**Kynurenine 3-monooxygenase (KMO), Sus scrofa**

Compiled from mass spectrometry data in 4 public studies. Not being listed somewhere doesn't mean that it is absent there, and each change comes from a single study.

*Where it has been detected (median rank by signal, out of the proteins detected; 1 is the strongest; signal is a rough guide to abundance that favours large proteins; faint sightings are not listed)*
kidney | no. 1700 of 3300 (1 study)
distal colon | no. 2000 of 3200 (1 study)
liver | no. 2900 of 5600 (1 study)
pancreatic ductal organoids | no. 4300 of 8300 (1 study)